# Rattus norvegicus signal peptidase complex subunit 2 (NP_001178530.1)

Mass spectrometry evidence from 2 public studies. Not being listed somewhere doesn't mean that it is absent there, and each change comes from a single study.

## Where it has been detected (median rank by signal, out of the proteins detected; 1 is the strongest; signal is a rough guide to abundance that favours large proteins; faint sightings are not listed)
• heart [no. 2400 of 4000 (1 study)]
• brain [no. 2300 of 3300 (1 study)]

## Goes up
• right brain hemisphere of postnatal day 7 Wistar rat pups | hypoxia-ischemia with placebo vs sham surgery | 1.6x (n=12)